== gatB – Aspartyl/glutamyl-tRNA(Asn/Gln) amidotransferase subunit B in Staphylococcus aureus [Q2FWZ0] ==

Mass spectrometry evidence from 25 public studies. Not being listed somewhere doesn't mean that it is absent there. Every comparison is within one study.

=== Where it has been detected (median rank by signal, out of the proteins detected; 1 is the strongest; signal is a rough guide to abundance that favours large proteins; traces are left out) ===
• cultured cells	#110 of 1300 (21 studies, middle half 73 to 150)

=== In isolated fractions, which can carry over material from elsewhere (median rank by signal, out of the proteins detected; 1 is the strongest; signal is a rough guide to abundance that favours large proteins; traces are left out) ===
• cultured cells, cell surface	#130 of 560 (3 studies, 110 to 150)
• cultured cells, culture medium	#180 of 1000 (2 studies)

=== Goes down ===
• monensin-resistant mutant 3 vs susceptible parent strain — Staphylococcus aureus USA300 JE2 strains grown in Mueller-Hinton broth — 1.3x (n=2)
• 6 h vs 3 h of growth — secreted proteins from Staphylococcus aureus USA300 LAC cultures grown in TSB — 1.6x (n=4)
• 16 h vs 3 h of growth — secreted proteins from Staphylococcus aureus USA300 LAC cultures grown in TSB — 1.7x (n=4)
• SS1045B (0.5 uM, 18 h) vs DMSO vehicle — culture supernatant (secretome) of methicillin-resistant Staphylococcus aureus MRSA-1369 grown in chemically defined medium — 1.6x (n=3)